Title: PTPRD Protein-tyrosine-phosphatase, Sus scrofa

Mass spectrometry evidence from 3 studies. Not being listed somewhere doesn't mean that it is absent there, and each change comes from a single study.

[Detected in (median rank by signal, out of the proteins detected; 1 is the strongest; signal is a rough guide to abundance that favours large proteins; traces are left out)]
* artery: #400 of 2100 (1 study)
* caudate nucleus: #760 of 5100 (1 study)
* cerebrospinal fluid: #320 of 740 (1 study)
* cerebral cortex: #1000 of 4600 (1 study)
* kidney: #1900 of 3300 (1 study)

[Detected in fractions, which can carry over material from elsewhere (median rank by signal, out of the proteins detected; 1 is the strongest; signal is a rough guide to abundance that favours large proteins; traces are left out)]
* artery, decellularized extracellular matrix: #310 of 2400 (1 study)